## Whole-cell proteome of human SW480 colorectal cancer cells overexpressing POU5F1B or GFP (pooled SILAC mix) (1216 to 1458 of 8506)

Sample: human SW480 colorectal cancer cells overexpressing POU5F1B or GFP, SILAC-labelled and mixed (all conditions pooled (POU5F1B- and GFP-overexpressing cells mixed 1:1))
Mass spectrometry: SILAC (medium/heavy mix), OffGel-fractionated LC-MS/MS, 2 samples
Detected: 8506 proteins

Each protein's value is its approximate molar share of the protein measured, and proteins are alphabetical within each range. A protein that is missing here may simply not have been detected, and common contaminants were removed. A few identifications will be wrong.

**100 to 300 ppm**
Angio-associated migratory cell protein (AAMP); Palmitoyl-protein thioesterase ABHD10, mitochondrial (ABHD10); Long-chain-fatty-acid--CoA ligase 4 (ACSL4); Adipogenesis regulatory factor (ADIRF); Adenylosuccinate synthetase isozyme 2 (ADSS2); Ferroptosis suppressor protein 1 (AIFM2); Adenylate kinase 4, mitochondrial (AK4); Aldehyde dehydrogenase X, mitochondrial (ALDH1B1); AP-1 complex subunit mu-1 (AP1M1); DNA dC->dU-editing enzyme APOBEC-3B (APOBEC3B); Actin-related protein 2/3 complex subunit 5-like protein (ARPC5L); Ubiquitin-like-conjugating enzyme ATG3 (ATG3); V-type proton ATPase subunit D (ATP6V1D); Ataxin-10 (ATXN10); Branched-chain-amino-acid aminotransferase, mitochondrial (BCAT2); Ribosome biogenesis protein BRX1 homolog (BRIX1); Cysteine--tRNA ligase, cytoplasmic (CARS1); Caspase-3 (CASP3); Cell cycle and apoptosis regulator protein 2 (CCAR2); Coiled-coil domain-containing protein 124 (CCDC124); CD44 antigen (CD44); CUGBP Elav-like family member 1 (CELF1); Cofilin-2 (CFL2); Mitochondrial intermembrane space import and assembly protein 40 (CHCHD4); Charged multivesicular body protein 3 (CHMP3); Cytosolic iron-sulfur assembly component 2B (CIAO2B); Cytoskeleton-associated protein 4 (CKAP4); Creatine kinase B-type (CKB); Protein canopy homolog 4 (CNPY4).
Bifunctional coenzyme A synthase (COASY); COMM domain-containing protein 9 (COMMD9); Cytochrome c oxidase assembly protein COX20, mitochondrial (COX20); Carnitine O-palmitoyltransferase 1, liver isoform (CPT1A); Cysteine-rich PDZ-binding protein (CRIPT); Crk-like protein (CRKL); Casein kinase I isoform alpha (CSNK1A1/CSNK1A1L); Cleavage stimulation factor subunit 1 (CSTF1); Cleavage stimulation factor subunit 2 (CSTF2); Beta-catenin-like protein 1 (CTNNBL1); Catenin delta-1 (CTNND1); Cullin-1 (CUL1); Transmembrane reductase CYB561D2 (CYB561D2); Small ribosomal subunit protein mS29 (DAP3); Dynactin subunit 1 (DCTN1); DCN1-like protein 1 (DCUN1D1); ATP-dependent RNA helicase DDX19A (DDX19A); Density-regulated protein (DENR); Delta(24)-sterol reductase (DHCR24); Protein diaphanous homolog 1 (DIAPH1); Exosome complex exonuclease RRP44 (DIS3); H/ACA ribonucleoprotein complex subunit DKC1 (DKC1); DnaJ homolog subfamily B member 11 (DNAJB11); Dynamin-1-like protein (DNM1L); Developmentally-regulated GTP-binding protein 1 (DRG1); Enoyl-CoA delta isomerase 2 (ECI2); Translation initiation factor eIF2B subunit beta (EIF2B2); Zinc phosphodiesterase ELAC protein 2 (ELAC2); Echinoderm microtubule-associated protein-like 4 (EML4).
Alpha-endosulfine (ENSA); Ephrin type-A receptor 2 (EPHA2); Exosome complex component CSL4 (EXOSC1); Exosome complex component RRP4 (EXOSC2); Exosome complex component RRP41 (EXOSC4); FAS-associated factor 2 (FAF2); Protein FAM98B (FAM98B); Phenylalanine--tRNA ligase alpha subunit (FARSA); Protein FRG1 (FRG1); UDP-glucose 4-epimerase (GALE); Beta-galactosidase (GLB1); Mannose-1-phosphate guanylyltransferase catalytic subunit beta (GMPPB); Guanine nucleotide-binding protein G(I)/G(S)/G(O) subunit gamma-10 (GNG10); Guanine nucleotide-binding protein-like 3 (GNL3); Golgi reassembly-stacking protein 2 (GORASP2); Glycerol-3-phosphate dehydrogenase, mitochondrial (GPD2); Beta-hexosaminidase subunit beta (HEXB); 3-hydroxyisobutyrate dehydrogenase, mitochondrial (HIBADH); Protein Hikeshi (HIKESHI); Hexokinase-1 (HK1); Porphobilinogen deaminase (HMBS); Heat shock factor-binding protein 1 (HSBP1); Isoleucine--tRNA ligase, mitochondrial (IARS2); Immunoglobulin-binding protein 1 (IGBP1); Insulin-like growth factor 2 mRNA-binding protein 3 (IGF2BP3); Ras GTPase-activating-like protein IQGAP2 (IQGAP2); Integrin beta-4 (ITGB4); Kinesin light chain 1 (KLC1); GTPase KRas (KRAS).
Endoribonuclease LACTB2 (LACTB2); La-related protein 1 (LARP1); LIM and senescent cell antigen-like-containing domain protein 1 (LIMS1); Protein ERGIC-53 (LMAN1); Leucine-rich repeat-containing protein 47 (LRRC47); Luc7-like protein 3 (LUC7L3); Mitotic spindle assembly checkpoint protein MAD2A (MAD2L1); Melanoma-associated antigen D2 (MAGED2); Dolichyl-diphosphooligosaccharide--protein glycosyltransferase subunit MAGT1 (MAGT1); Muscleblind-like protein 1 (MBNL1); Multiple coagulation factor deficiency protein 2 (MCFD2); MICOS complex subunit MIC10 (MICOS10); MICOS complex subunit MIC13 (MICOS13); Malectin (MLEC); Mannose-6-phosphate isomerase (MPI); Large ribosomal subunit protein uL14m (MRPL14); Large ribosomal subunit protein uL15m (MRPL15); Large ribosomal subunit protein uL16m (MRPL16); Large ribosomal subunit protein mL41 (MRPL41); Large ribosomal subunit protein mL63 (MRPL57); Small ribosomal subunit protein bS16m (MRPS16); Small ribosomal subunit protein mS35 (MRPS35); Ribosome-recycling factor, mitochondrial (MRRF); DNA mismatch repair protein Msh2 (MSH2); DNA mismatch repair protein Msh6 (MSH6); Cytochrome c oxidase subunit 1 (MT-CO1); Bifunctional methylenetetrahydrofolate dehydrogenase/cyclohydrolase, mitochondrial (MTHFD2); Condensin complex subunit 1 (NCAPD2); Condensin complex subunit 3 (NCAPG).
NADH dehydrogenase [ubiquinone] 1 alpha subcomplex subunit 10, mitochondrial (NDUFA10); NADH dehydrogenase [ubiquinone] 1 beta subcomplex subunit 10 (NDUFB10); NADH-ubiquinone oxidoreductase 75 kDa subunit, mitochondrial (NDUFS1); NADH dehydrogenase [ubiquinone] iron-sulfur protein 5 (NDUFS5); NFU1 iron-sulfur cluster scaffold homolog, mitochondrial (NFU1); Nucleolar complex protein 2 homolog (NOC2L); Nitric oxide synthase-interacting protein (NOSIP); Nuclear protein localization protein 4 homolog (NPLOC4); Nuclear receptor-binding protein (NRBP1); Sterol-4-alpha-carboxylate 3-dehydrogenase, decarboxylating (NSDHL); Nucleotide triphosphate diphosphatase NUDT15 (NUDT15); Diphosphoinositol polyphosphate phosphohydrolase 2 (NUDT4); FMR1-interacting protein NUFIP2 (NUFIP2); Nucleoporin Nup37 (NUP37); Nucleoporin Nup43 (NUP43); Nuclear pore complex protein Nup50 (NUP50); Nuclear RNA export factor 1 (NXF1); Nucleoredoxin (NXN); Osteoclast-stimulating factor 1 (OSTF1); Oxidation resistance protein 1 (OXR1); Polyadenylate-binding protein-interacting protein 1 (PAIP1); Alpha-parvin (PARVA); 2',5'-phosphodiesterase 12 (PDE12); PDZ and LIM domain protein 7 (PDLIM7); Phosphoribosylformylglycinamidine synthase (PFAS); Serine/threonine-protein phosphatase PGAM5, mitochondrial (PGAM5); PHD finger-like domain-containing protein 5A (PHF5A); 14 kDa phosphohistidine phosphatase (PHPT1); Peptidyl-prolyl cis-trans isomerase NIMA-interacting 1 (PIN1).
Pirin (PIR); Plakophilin-2 (PKP2); Multifunctional procollagen lysine hydroxylase and glycosyltransferase LH3 (PLOD3); Polymerase delta-interacting protein 2 (POLDIP2); DNA polymerase epsilon subunit 4 (POLE4); DNA-directed RNA polymerases I and III subunit RPAC2 (POLR1D); DNA-directed RNA polymerase II subunit RPB7 (POLR2G); Inorganic pyrophosphatase 2, mitochondrial (PPA2); Serine/threonine-protein phosphatase 2A 55 kDa regulatory subunit B alpha isoform (PPP2R2A); cAMP-dependent protein kinase type I-alpha regulatory subunit (PRKAR1A); Pre-mRNA-processing factor 40 homolog A (PRPF40A); Ribose-phosphate pyrophosphokinase 1 (PRPS1); Phosphoribosyl pyrophosphate synthase-associated protein 2 (PRPSAP2); 26S proteasome non-ATPase regulatory subunit 5 (PSMD5); Proteasome assembly chaperone 3 (PSMG3); Prostaglandin reductase 1 (PTGR1); Peptidyl-tRNA hydrolase 2, mitochondrial (PTRH2); Pseudouridylate synthase 7 homolog (PUS7); Pyrroline-5-carboxylate reductase 2 (PYCR2); Dihydropteridine reductase (QDPR); Ras-related protein Rab-35 (RAB35); RNA-binding protein 25 (RBM25); E3 ubiquitin-protein ligase RBX1 (RBX1); Retinol dehydrogenase 11 (RDH11); Radixin (RDX); Oligoribonuclease, mitochondrial (REXO2); Replication factor C subunit 4 (RFC4); Aminopeptidase B (RNPEP); Rho-associated protein kinase 2 (ROCK2).
Replication protein A 32 kDa subunit (RPA2); Ribosome production factor 2 homolog (RPF2); Ribosomal protein uL30-like (RPL7L1); U3 small nucleolar RNA-interacting protein 2 (RRP9); Ribosome biogenesis regulatory protein homolog (RRS1); Ras suppressor protein 1 (RSU1); Protein S100-A13 (S100A13); Sorting and assembly machinery component 50 homolog (SAMM50); Small COPII coat GTPase SAR1B (SAR1B); Secretory carrier-associated membrane protein 3 (SCAMP3); Serine dehydratase-like (SDSL); Protein SEC13 homolog (SEC13); Translocation protein SEC62 (SEC62); Endophilin-B1 (SH3GLB1); Endophilin-B2 (SH3GLB2); Sigma non-opioid intracellular receptor 1 (SIGMAR1); WD40 repeat-containing protein SMU1 (SMU1); Sorting nexin-1 (SNX1); Sorting nexin-12 (SNX12); Sorting nexin-5 (SNX5); SPATS2-like protein (SPATS2L); Protein sprouty homolog 4 (SPRY4); Serine palmitoyltransferase 1 (SPTLC1); Splicing regulatory glutamine/lysine-rich protein 1 (SREK1); Serine/threonine-protein kinase 24 (STK24); Dolichyl-diphosphooligosaccharide--protein glycosyltransferase subunit STT3A (STT3A); Syntaxin-7 (STX7); Syntaxin-binding protein 1 (STXBP1); Succinate--CoA ligase [ADP/GDP-forming] subunit alpha, mitochondrial (SUCLG1).
Synaptogyrin-2 (SYNGR2); Synaptojanin-2-binding protein (SYNJ2BP); F-box-like/WD repeat-containing protein TBL1XR1 (TBL1XR1); THO complex subunit 3 (THOC3); Mitochondrial import inner membrane translocase subunit Tim9 (TIMM9); Triokinase/FMN cyclase (TKFC); Transmembrane 9 superfamily member 3 (TM9SF3); Transmembrane protein 43 (TMEM43); Thiol S-methyltransferase TMT1B (TMT1B); Tripeptidyl-peptidase 2 (TPP2); Pre-rRNA-processing protein TSR1 homolog (TSR1); Tetratricopeptide repeat protein 1 (TTC1); Alpha-taxilin (TXLNA); Thioredoxin domain-containing protein 9 (TXNDC9); Thymidylate synthase (TYMS); Ubiquitin-like modifier-activating enzyme 5 (UBA5); Ubiquitin-like modifier-activating enzyme 6 (UBA6); Ubiquitin-conjugating enzyme E2 S (UBE2S); Ubiquitin-like domain-containing CTD phosphatase 1 (UBLCP1); Ubiquilin-2 (UBQLN2); Nucleolar transcription factor 1 (UBTF); UDP-glucose:glycoprotein glucosyltransferase 1 (UGGT1); Ubiquinol-cytochrome-c reductase complex assembly factor 3 (UQCC3); Cytochrome b-c1 complex subunit Rieske, mitochondrial (UQCRFS1/UQCRFS1P1); Cytochrome b-c1 complex subunit 8 (UQCRQ); Ubiquitin-related modifier 1 (URM1); Vesicle-associated membrane protein 5 (VAMP5); Valine--tRNA ligase (VARS1); Vacuolar protein sorting-associated protein 26A (VPS26A).
Visinin-like protein 1 (VSNL1); WD repeat-containing protein 18 (WDR18); Methylosome protein WDR77 (WDR77); WD repeat-containing protein 82 (WDR82); Protein YIPF5 (YIPF5); YTH domain-containing family protein 2 (YTHDF2); Zinc finger CCCH domain-containing protein 15 (ZC3H15); CAAX prenyl protease 1 homolog (ZMPSTE24); BUB3-interacting and GLEBS motif-containing protein ZNF207 (ZNF207); Zinc finger protein ZPR1 (ZPR1); Zyxin (ZYX).